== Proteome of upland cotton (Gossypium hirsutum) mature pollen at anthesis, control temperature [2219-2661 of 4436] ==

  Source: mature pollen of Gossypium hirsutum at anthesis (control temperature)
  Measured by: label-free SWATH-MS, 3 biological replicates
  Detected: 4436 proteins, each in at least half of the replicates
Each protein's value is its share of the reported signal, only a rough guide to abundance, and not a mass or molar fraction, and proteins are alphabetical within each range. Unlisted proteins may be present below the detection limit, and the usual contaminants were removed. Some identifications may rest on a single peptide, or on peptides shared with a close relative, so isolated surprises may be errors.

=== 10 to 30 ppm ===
  A0A1U8HV66
  A0A1U8I1Q9
  A0A1U8I3I4
  A0A1U8ILQ0
  A0A1U8IX63
  A0A1U8IXL8
  A0A1U8IYT9
  A0A1U8J1C0
  A0A1U8J2F9
  A0A1U8J893
  A0A1U8JFF5
  A0A1U8JHY6
  A0A1U8JMG7
  A0A1U8KBH4
  A0A1U8KF22
  A0A1U8KFE5
  A0A1U8KL46
  A0A1U8KSS6
  A0A1U8KYM4
  A0A1U8L0L3
  A0A1U8L3R4
  A0A1U8LAG4
  A0A1U8LIF0
  A0A1U8LQM3
  A0A1U8M5T3
  A0A1U8MBY3
  A0A1U8MG57
  A0A1U8MHT2
  A0A1U8MQK7
  A0A1U8N331
  A0A1U8N4W6
  A0A1U8NCZ6
  A0A1U8ND10
  A0A1U8NDC3
  A0A1U8NP17
  A0A1U8NPT6
  A0A1U8NQ07
  A0A1U8NS26
  A0A1U8NW86
  A0A1U8NZL7
  A0A1U8P1P2
  A0A1U8P4R8
  A0A1U8P5Y6
  A0A1U8PBF0
  A0A1U8PL79
  A0A1U8PP83
  A0A1U8PSC0
  A4L9I4 (Putative caffeic acid methyltransferase)
  clpP (ATP-dependent Clp protease proteolytic subunit)
  COMT1 (Caffeic acid O-methyltransferase 1)
  GRPL2 (UDP-arabinopyranose mutase)
  GT12 (Trihelix transcription factor)
  LMWHSP7 (17.3 kDa class I heat shock protein-like)
  LOC107886209 (Chaperone protein ClpC1, chloroplastic)
  LOC107886254 (DNA-directed RNA polymerases II and IV subunit 5A-like)
  LOC107886527 (Eukaryotic translation initiation factor 4B2)
  LOC107887195 (Glutathione reductase)
  LOC107887391 (Heat shock protein 90-5, chloroplastic isoform X1)
  LOC107888145 (Protein LURP-one-related 10)
  LOC107888854 (Uridine kinase)
  LOC107888918 (shikimate dehydrogenase (NADP(+)))
  LOC107888950 (dihydrolipoyl dehydrogenase)
  LOC107888983 (Plastid-lipid-associated protein, chloroplastic)
  LOC107889240 (NADH-cytochrome b5 reductase)
  LOC107889531 (Exo-poly-alpha-D-galacturonosidase)
  LOC107889768 (Uncharacterized protein isoform X1)
  LOC107889815 (Probable steroid-binding protein 3)
  LOC107890357 (Carbamoyl phosphate synthase small chain, chloroplastic)
  LOC107890586 (Inosine triphosphate pyrophosphatase)
  LOC107890605 (Plastid lipid-associated protein 3, chloroplastic)
  LOC107890612 (Probable ADP-ribosylation factor GTPase-activating protein AGD9 isoform X1)
  LOC107890777 (Acyl-CoA-binding domain-containing protein 1)
  LOC107890951 (LOW QUALITY PROTEIN: bifunctional monothiol glutaredoxin-S16, chloroplastic)
  LOC107891011 (Glutathione S-transferase)
  LOC107891029 (Arginine biosynthesis bifunctional protein ArgJ, chloroplastic)
  LOC107891091 (Transmembrane 9 superfamily member)
  LOC107891237 (Fatty acyl-CoA reductase)
  LOC107891361 (Trafficking protein particle complex subunit)
  LOC107891369 (histidinol-phosphate transaminase)
  LOC107891681 (Late embryogenesis abundant protein D-7 isoform X2)
  LOC107891725 (RNA helicase)
  LOC107891745 (KH domain-containing protein At4g18375 isoform X2)
  LOC107891874 (Bifunctional 3-dehydroquinate dehydratase/shikimate dehydrogenase, chloroplastic)
  LOC107891891 (Probable peroxygenase 3 isoform X1)
  LOC107891919 (Universal stress protein PHOS32)
  LOC107892007 (PI-PLC X domain-containing protein At5g67130 isoform X1)
  LOC107892121 (40S ribosomal protein S17)
  LOC107892221 (Glycerol-3-phosphate dehydrogenase [NAD(+)])
  LOC107892304 (Uncharacterized protein LOC107892304)
  LOC107892347 (Thioredoxin H2)
  LOC107892479 (Uncharacterized protein isoform X2)
  LOC107892631 (4-hydroxy-4-methyl-2-oxoglutarate aldolase)
  LOC107892865 (NADPH-dependent aldo-keto reductase, chloroplastic)
  LOC107893261 (Histone H2A)
  LOC107893398 (Ran-binding protein 1 homolog a)
  LOC107893443 (Probable sugar phosphate/phosphate translocator At5g25400)
  LOC107893489 (Uncharacterized protein At2g24330)
  LOC107893511 (GBF-interacting protein 1-like isoform X1)
  LOC107893959 (Dynamin-related protein 5A)
  LOC107894774 (Acyl carrier protein)
  LOC107895022 (Tubulin-folding cofactor B)
  LOC107895027 (Superoxide dismutase [Cu-Zn])
  LOC107895299 (Universal stress protein PHOS32)
  LOC107896280 (Bifunctional protein FolD 4, chloroplastic)
  LOC107896482 (RNA-binding NOB1-like protein)
  LOC107896491 (Nudix hydrolase 14, chloroplastic)
  LOC107896575 (Uncharacterized protein LOC107896575 isoform X1)
  LOC107896585 (Uncharacterized protein isoform X4)
  LOC107896872 (Protein SUPPRESSOR OF GENE SILENCING 3)
  LOC107897376 (Probable mitochondrial saccharopine dehydrogenase-like oxidoreductase At5g39410)
  LOC107897499 (Aspartic proteinase nepenthesin-1)
  LOC107897597 (Protein GRIP-like)
  LOC107897637 (NADH dehydrogenase [ubiquinone] 1 alpha subcomplex subunit 8-B)
  LOC107897671 (Proteasome subunit alpha type)
  LOC107897922 (NADH dehydrogenase [ubiquinone] 1 beta subcomplex subunit 10-B-like)
  LOC107898300 (Elongation factor Ts, mitochondrial)
  LOC107898345 (Guanosine nucleotide diphosphate dissociation inhibitor)
  LOC107898405 (inositol-3-phosphate synthase)
  LOC107898633 (Urease)
  LOC107898675 (Protein OSB3, chloroplastic/mitochondrial)
  LOC107898830 (ABC transporter I family member 20)
  LOC107898885 (Transcription elongation factor SPT4 homolog)
  LOC107898886 (Alpha-galactosidase)
  LOC107898901 (N-acyl-aliphatic-L-amino acid amidohydrolase)
  LOC107898951 (Thioredoxin 1)
  LOC107898986 (Branched-chain-amino-acid aminotransferase)
  LOC107899147 (Cysteine synthase)
  LOC107899531 (Carbamoyl phosphate synthase small chain, chloroplastic)
  LOC107899689 (Tetratricopeptide repeat protein 1)
  LOC107899705 (Protoporphyrinogen oxidase)
  LOC107899722 (Mitochondrial import receptor subunit TOM20)
  LOC107900483 (Temperature-induced lipocalin-1)
  LOC107900759 (DUF642 domain-containing protein)
  LOC107900819 (Autophagy-related protein 3)
  LOC107900853 (Transducin beta-like protein 2)
  LOC107900963 (Nucleolin 1)
  LOC107900994 (Conserved oligomeric Golgi complex subunit 3)
  LOC107901113 (Beta-galactosidase)
  LOC107901582 (40S ribosomal protein S12)
  LOC107901615 (PX domain-containing protein EREL1 isoform X2)
  LOC107901637 (Probable sarcosine oxidase)
  LOC107902197 (Sulfotransferase)
  LOC107903159 (Carbonic anhydrase)
  LOC107903351 (Glutamyl-tRNA(Gln) amidotransferase subunit A, chloroplastic/mitochondrial)
  LOC107903432 (40S ribosomal protein S8)
  LOC107903462 (Pyridoxal phosphate homeostasis protein)
  LOC107903622 (Protein VAC14 homolog)
  LOC107903742 (Fruit protein pKIWI502)
  LOC107903816 (Elongation factor 2)
  LOC107904422 (Translation initiation factor eIF2B subunit beta)
  LOC107904426 (Xylose isomerase)
  LOC107904614 (tripeptidyl-peptidase II)
  LOC107904718 (Annexin)
  LOC107904862 (Quinone oxidoreductase-like protein 2 homolog)
  LOC107905130 (protein-serine/threonine phosphatase)
  LOC107905329 (Poly [ADP-ribose] polymerase tankyrase)
  LOC107905686 (Inositol-1-monophosphatase)
  LOC107906016 (glucose-6-phosphate 1-epimerase)
  LOC107906316 (Probable ADP-ribosylation factor GTPase-activating protein AGD13 isoform X1)
  LOC107906348 (mitogen-activated protein kinase kinase)
  LOC107906352 (Uncharacterized protein isoform X1)
  LOC107906449 (H(+)-exporting diphosphatase)
  LOC107906638 (Large ribosomal subunit protein bL9c)
  LOC107906713 (Glycosyltransferase)
  LOC107906729 (Beta-galactosidase)
  LOC107907001 (Uncharacterized protein isoform X1)
  LOC107907301 (Protein TIFY)
  LOC107907437 (Serine-threonine kinase receptor-associated protein)
  LOC107907534 (Uncharacterized protein isoform X1)
  LOC107908200 (Hexosyltransferase)
  LOC107908940 (GTP cyclohydrolase II)
  LOC107909020 (Dihydroorotate dehydrogenase (quinone), mitochondrial)
  LOC107909030 (Nicotinamidase 2)
  LOC107909137 (Bifunctional aspartokinase/homoserine dehydrogenase 2, chloroplastic)
  LOC107909511 (Small heat shock protein, chloroplastic)
  LOC107909674 (protein-disulfide reductase)
  LOC107909693 (AP-1 complex subunit mu-2 isoform X1)
  LOC107910085 (Cysteine proteinase inhibitor 1)
  LOC107910208 (Cysteine proteinase 15A)
  LOC107910300 (Dolichyl-diphosphooligosaccharide--protein glycosyltransferase subunit 1)
  LOC107910365 (Floral homeotic protein PMADS 2-like)
  LOC107910492 (tRNA (guanine(26)-N(2))-dimethyltransferase)
  LOC107910534 (Methyltransferase-like protein 13)
  LOC107910720 (Transmembrane and coiled-coil domain-containing protein 4 isoform X2)
  LOC107910839 (Nodal modulator 1)
  LOC107911505 (C-terminal binding protein AN)
  LOC107911639 (DUF4057 domain-containing protein)
  LOC107911831 (UDP-glucose 6-dehydrogenase)
  LOC107911999 (Synechocystis YCF37-like)
  LOC107912014 (Probable methyltransferase PMT27)
  LOC107912360 (Pectinesterase)
  LOC107912958 (Protein LUTEIN DEFICIENT 5, chloroplastic)
  LOC107913236 (Nicotinate phosphoribosyltransferase)
  LOC107913347 (Branched-chain-amino-acid aminotransferase)
  LOC107913513 (non-specific serine/threonine protein kinase)
  LOC107913712 (Carbamoyl phosphate synthase small chain, chloroplastic)
  LOC107914151 (3-isopropylmalate dehydrogenase)
  LOC107914223 (Pentatricopeptide repeat-containing protein At4g35850, mitochondrial)
  LOC107914246 (Cyclic phosphodiesterase-like)
  LOC107914459 (Probable carboxylesterase 18)
  LOC107914562 (alanine--glyoxylate transaminase)
  LOC107914611 (Protein SGT1 homolog)
  LOC107914651 (Protein TRIGALACTOSYLDIACYLGLYCEROL 2, chloroplastic isoform X1)
  LOC107914876 (NADH dehydrogenase [ubiquinone] 1 alpha subcomplex subunit 13)
  LOC107914996 (Small ribosomal subunit protein eS1)
  LOC107915277 (RNA helicase)
  LOC107915986 (Uncharacterized protein At1g28695)
  LOC107916369 (Cysteine-rich repeat secretory protein 38)
  LOC107916390 (Uncharacterized protein)
  LOC107916403 (threonine synthase)
  LOC107916660 (pyridoxal kinase)
  LOC107916918 (Dirigent protein)
  LOC107917789 (Eukaryotic translation initiation factor 4B2)
  LOC107917827 (Heterogeneous nuclear ribonucleoprotein 1 isoform X1)
  LOC107917862 (Multiple organellar RNA editing factor 8, chloroplastic/mitochondrial)
  LOC107918628 (Cytochrome P450 704B1)
  LOC107918812 (Photosynthetic NDH subunit of lumenal location 2, chloroplastic)
  LOC107919752 (Leucine-rich repeat-containing protein DDB_G0290503)
  LOC107919848 (KH domain-containing protein HEN4 isoform X1)
  LOC107919935 (Coatomer subunit gamma)
  LOC107920028 (Protein MODIFIER OF SNC1 11 isoform X1)
  LOC107920036 (Purple acid phosphatase)
  LOC107920125 (Ribosome-inactivating protein)
  LOC107920180 (Phospho-2-dehydro-3-deoxyheptonate aldolase)
  LOC107920323 (COP9 signalosome complex subunit 6)
  LOC107920371 (Protein SPIRAL1-like 1)
  LOC107920401 (non-specific serine/threonine protein kinase)
  LOC107920771 (Subtilisin-like protease SBT3.17)
  LOC107920792 (Golgi apparatus membrane protein TVP15)
  LOC107921338 (Late embryogenesis abundant protein 46)
  LOC107921798 (Uncharacterized protein)
  LOC107922178 (non-reducing end alpha-L-arabinofuranosidase)
  LOC107922227 (Aminoacylase-1)
  LOC107922257 (AT-rich interactive domain-containing protein 5 isoform X1)
  LOC107922297 (Cell division protein FtsZ homolog 1, chloroplastic)
  LOC107922352 (Probable 26S proteasome non-ATPase regulatory subunit 3)
  LOC107922380 (Farnesyl pyrophosphate synthase)
  LOC107922546 (MFP1 attachment factor 1)
  LOC107922729 (riboflavin kinase)
  LOC107923076 (Photosystem I reaction center subunit IV B, chloroplastic)
  LOC107923172 (CDGSH iron-sulfur domain-containing protein NEET)
  LOC107923333 (Cytochrome P450 704C1)
  LOC107923676 (Thioredoxin reductase)
  LOC107923812 (Myosin-11 isoform X1)
  LOC107923906 (tripeptidyl-peptidase II)
  LOC107924040 (Thiosulfate sulfurtransferase 18 isoform X2)
  LOC107924203 (Cytochrome b5)
  LOC107924236 (Pyruvate dehydrogenase E1 component subunit alpha)
  LOC107924326 (peptidylprolyl isomerase)
  LOC107924346 (Cytochrome b561 and DOMON domain-containing protein)
  LOC107924383 (UBA domain-containing protein)
  LOC107924471 (Pantothenate kinase 2)
  LOC107924513 (N-terminal acetyltransferase A complex catalytic subunit NAA10)
  LOC107924587 (Uncharacterized protein isoform X1)
  LOC107924626 (Binding partner of ACD11 1)
  LOC107924635 (Pyruvate kinase)
  LOC107925146 (Guanylate-binding protein 3)
  LOC107925161 (FYVE-type domain-containing protein)
  LOC107925690 (Secoisolariciresinol dehydrogenase isoform X1)
  LOC107925693 (PH domain-containing protein DDB_G0275795 isoform X1)
  LOC107925883 (26S proteasome regulatory subunit 4 homolog A)
  LOC107926072 (Altered inheritance of mitochondria protein 32-like)
  LOC107926230 (Villin-4)
  LOC107926289 (Ubiquitin carboxyl-terminal hydrolase)
  LOC107926542 (50S ribosomal protein L12, chloroplastic)
  LOC107926569 (Proteasome subunit beta)
  LOC107926735 (Perakine reductase)
  LOC107926830 (ribose-5-phosphate isomerase)
  LOC107927284 (Acyl-CoA-binding domain-containing protein 4)
  LOC107927580 (glutamate--tRNA ligase)
  LOC107927595 (LOW QUALITY PROTEIN: SUN domain-containing protein 2)
  LOC107927818 (Protein XAP5 CIRCADIAN TIMEKEEPER isoform X2)
  LOC107928123 (Momilactone A synthase)
  LOC107928244 (phosphoribosylamine--glycine ligase)
  LOC107928441 (Ferredoxin)
  LOC107928528 (Protein FAM136A)
  LOC107928566 (Protein RNA-directed DNA methylation 3-like)
  LOC107928893 (Protein CYPRO4)
  LOC107928968 (Armadillo repeat-containing protein 6)
  LOC107928970 (glutamate--tRNA ligase)
  LOC107929017 (Splicing factor 3B subunit 1-like)
  LOC107929148 (Protein RNA-directed DNA methylation 3-like)
  LOC107929274 (acetyl-CoA carboxytransferase)
  LOC107929374 (RGG repeats nuclear RNA binding protein A)
  LOC107929548 (RNA-binding KH domain-containing protein RCF3 isoform X1)
  LOC107929567 (DUF7725 domain-containing protein)
  LOC107929674 (RGG repeats nuclear RNA binding protein A isoform X1)
  LOC107929812 (Ferredoxin-thioredoxin reductase, variable chain)
  LOC107929946 (Vacuolar protein sorting-associated protein 2 homolog 1)
  LOC107930150 (NPL4-like protein 1)
  LOC107930239 (START domain-containing protein)
  LOC107930430 (3-isopropylmalate dehydratase large subunit, chloroplastic isoform X1)
  LOC107930455 (Transducin beta-like protein 2)
  LOC107932150 (Peptide-methionine (R)-S-oxide reductase)
  LOC107932666 (Elongation factor 2)
  LOC107933096 (Glucose-6-phosphate 1-dehydrogenase)
  LOC107933120 (Protein tas)
  LOC107933295 (Biotin carboxyl carrier protein of acetyl-CoA carboxylase 2, chloroplastic isoform X1)
  LOC107933310 (Xanthoxin dehydrogenase isoform X1)
  LOC107933550 (Uncharacterized protein)
  LOC107933578 (AT-hook motif nuclear-localized protein)
  LOC107933579 (Protein ABCI7, chloroplastic)
  LOC107933917 (UDP-glucose 4,6-dehydratase)
  LOC107934016 (Glyoxylate/succinic semialdehyde reductase 1)
  LOC107934195 (TBC1 domain family member 8B)
  LOC107934308 (Phosphomannomutase)
  LOC107934311 (AT-hook motif nuclear-localized protein)
  LOC107934354 (50S ribosomal subunit assembly factor BipA)
  LOC107934546 (Stemmadenine O-acetyltransferase)
  LOC107934646 (protein-serine/threonine phosphatase)
  LOC107934847 (RNA helicase)
  LOC107935447 (Peptidyl-prolyl cis-trans isomerase E)
  LOC107936253 (Glycolipid transfer protein 1)
  LOC107936846 (Cullin-1)
  LOC107936989 (Cytochrome b-c1 complex subunit 6)
  LOC107937085 (COBW domain-containing protein 1 isoform X1)
  LOC107937632 (Abscisic acid receptor PYL8-like)
  LOC107937997 (Succinate dehydrogenase assembly factor 2, mitochondrial)
  LOC107938018 (Transmembrane 9 superfamily member)
  LOC107938380 (Serine/threonine-protein phosphatase)
  LOC107938468 (26S proteasome non-ATPase regulatory subunit 2 homolog)
  LOC107938912 (phosphoribosylformylglycinamidine synthase)
  LOC107938919 (Glycosyltransferase)
  LOC107939223 (Pinin)
  LOC107939288 (50S ribosomal protein L7/L12)
  LOC107939441 (Pyruvate dehydrogenase E1 component subunit beta)
  LOC107939466 (Nuclear cap-binding protein subunit 1)
  LOC107939691 (Macrophage migration inhibitory factor homolog)
  LOC107939818 (Calnexin homolog)
  LOC107940210 (Probable aspartyl aminopeptidase)
  LOC107940961 (Signal peptidase complex catalytic subunit SEC11)
  LOC107941084 (Small ribosomal subunit protein uS17c)
  LOC107941183 (Gamma carbonic anhydrase 1, mitochondrial)
  LOC107941453 (glycerophosphodiester phosphodiesterase)
  LOC107941618 (Acireductone dioxygenase)
  LOC107942329 (L-aspartate oxidase)
  LOC107942388 (Coiled-coil-helix-coiled-coil-helix domain-containing protein 10, mitochondrial isoform X1)
  LOC107942461 (Uncharacterized protein At2g34160-like)
  LOC107942640 (3-oxoacyl-[acyl-carrier-protein] synthase I, chloroplastic)
  LOC107942832 (ATP-dependent (S)-NAD(P)H-hydrate dehydratase)
  LOC107944997 (Uncharacterized protein)
  LOC107945199 (Ras-related protein RABD1)
  LOC107945296 (UDP-N-acetylglucosamine diphosphorylase 2)
  LOC107945507 (RNA helicase)
  LOC107945603 (Vesicle-associated protein 1-3)
  LOC107945654 (Phosphomannomutase)
  LOC107945828 (Thioredoxin domain-containing protein PLP3B-like)
  LOC107946216 (Uncharacterized protein isoform X1)
  LOC107946288 (Probable peroxygenase 4)
  LOC107946410 (Cytochrome P450 704B1)
  LOC107946832 (Probable ADP-ribosylation factor GTPase-activating protein AGD9)
  LOC107946953 (Probable calcium-binding protein CML13)
  LOC107947034 (LOW QUALITY PROTEIN: nuclear pore complex protein NUP98A)
  LOC107947166 (MYG1 protein isoform X1)
  LOC107947200 (Probable 6-phosphogluconolactonase)
  LOC107947202 (Cytochrome b5-like isoform X1)
  LOC107947204 (Molybdate-anion transporter)
  LOC107947571 (glucan endo-1,3-beta-D-glucosidase)
  LOC107947944 (OVARIAN TUMOR DOMAIN-containing deubiquitinating enzyme 5)
  LOC107948231 (RNA helicase)
  LOC107948276 (Protein EMSY-LIKE 1)
  LOC107948577 (NADH dehydrogenase [ubiquinone] 1 alpha subcomplex assembly factor 3)
  LOC107948680 (Probable protein phosphatase 2C 39)
  LOC107948756 (ARM repeat superfamily protein)
  LOC107948788 (Protein DJ-1 homolog B)
  LOC107949182 (plant cystathionine gamma-synthase)
  LOC107949225 (AT-rich interactive domain-containing protein 6 isoform X2)
  LOC107949457 (Iron-sulfur assembly protein IscA-like 2, mitochondrial)
  LOC107949529 (Adenine nucleotide transporter BT1, chloroplastic/mitochondrial)
  LOC107949601 (glutamate-1-semialdehyde 2,1-aminomutase)
  LOC107949690 (Glutamate dehydrogenase)
  LOC107949750 (Protein CHAPERONE-LIKE PROTEIN OF POR1, chloroplastic)
  LOC107950119 (60S ribosomal protein L9)
  LOC107950155 (3-ketoacyl-CoA reductase 1)
  LOC107950181 (CBS domain-containing protein CBSCBSPB5 isoform X3)
  LOC107950214 (DNA sliding clamp PCNA)
  LOC107950321 (Eukaryotic translation initiation factor 3 subunit G)
  LOC107950509 (Chaperone protein dnaJ GFA2, mitochondrial)
  LOC107950790 (40S ribosomal protein S11)
  LOC107951522 (Uncharacterized protein C57A10.07)
  LOC107951581 (Mediator of RNA polymerase II transcription subunit 22b)
  LOC107951997 (Nuclear pore complex protein NUP50A-like)
  LOC107952026 (Thioredoxin M-type, chloroplastic)
  LOC107953284 (60S acidic ribosomal protein P2-1)
  LOC107953542 (aminobutyraldehyde dehydrogenase)
  LOC107953773 (ATP synthase subunit b', chloroplastic)
  LOC107954390 (non-specific serine/threonine protein kinase)
  LOC107954437 (Cytochrome b5)
  LOC107954559 (Probable plastid-lipid-associated protein 11, chloroplastic)
  LOC107954729 (Elongation factor Ts, mitochondrial)
  LOC107954864 (Cytochrome P450 97B2, chloroplastic)
  LOC107955544 (Mitochondrial outer membrane protein porin of 34 kDa)
  LOC107955733 (Fimbrin-5 isoform X1)
  LOC107955772 (Serine/threonine-protein phosphatase 4 regulatory subunit 2 isoform X1)
  LOC107957157 (Protein TONNEAU 1a)
  LOC107957194 (Endochitinase EP3)
  LOC107957253 (Methionine adenosyltransferase 2 subunit beta-like)
  LOC107957301 (Clathrin heavy chain)
  LOC107957459 (Quinone oxidoreductase-like protein 2 homolog)
  LOC107957518 (Calcineurin subunit B isoform X2)
  LOC107957898 (peptidylprolyl isomerase)
  LOC107957974 (Calcium-transporting ATPase 1, endoplasmic reticulum-type)
  LOC107957994 (Probable proteasome inhibitor)
  LOC107958106 (26S proteasome non-ATPase regulatory subunit 14 homolog)
  LOC107958201 (DNA/RNA-binding protein Alba-like domain-containing protein)
  LOC107958263 (UPF0051 protein ABCI8, chloroplastic)
  LOC107958363 (Subtilisin-like protease SBT1.4)
  LOC107958454 (Factor of DNA methylation 1)
  LOC107958677 (Nuclear pore complex protein NUP43)
  LOC107958777 (40S ribosomal protein S3-2-like)
  LOC107959162 (Neutral ceramidase)
  LOC107959378 (60S acidic ribosomal protein P2-1)
  LOC107959401 (Basic leucine zipper and W2 domain-containing protein 2)
  LOC107959573 (Uncharacterized protein isoform X2)
  LOC107959817 (Protein CLP1 homolog)
  LOC107959878 (2-oxoglutarate dehydrogenase, mitochondrial)
  LOC107959905 (Protein SIEVE ELEMENT OCCLUSION B)
  LOC107959914 (arsenate reductase (glutathione/glutaredoxin))
  LOC107960131 (Gamma-soluble NSF attachment protein)
  LOC107960250 (Coatomer subunit zeta)
  LOC107960300 (Polyadenylate-binding protein-interacting protein 3 isoform X1)
  LOC107960412 (glucan endo-1,3-beta-D-glucosidase)
  LOC107960419 (phosphopantothenoylcysteine decarboxylase)
  LOC107960443 (Probable alpha,alpha-trehalose-phosphate synthase [UDP-forming] 7)
  LOC107961166 (Flavonol 7-O-rhamnosyltransferase)
  LOC107961528 (Ras-related protein RABA1f)
  LOC107961827 (Mitotic spindle checkpoint protein MAD1 isoform X1)
  LOC107961834 (Small ribosomal subunit protein uS2)
  LOC107962152 (Uncharacterized protein LOC107962152)
  LOC107962177 (cyclin-dependent kinase)
  LOC107962627 (Uncharacterized protein At2g34160)
  LOC107962691 (Vacuolar protein sorting-associated protein 32 homolog 2)
  LOC107963730 (Acetyl-CoA acetyltransferase, cytosolic 1 isoform X1)
  LOC107963818 (ABC transporter B family member 25, mitochondrial)
  LOC107963908 (ABC transporter F family member 1)
  PFN2 (Profilin)
  PGIPL (DNA-damage-repair/toleration protein DRT100-like precursor)
  pldd (Phospholipase D)
  psbA (Photosystem II protein D1)
  rps3 (Small ribosomal subunit protein uS3c)
  SGAT (alanine--glyoxylate transaminase)
  UGD4 (UDP-glucose 6-dehydrogenase)
  UGPase (UTP--glucose-1-phosphate uridylyltransferase)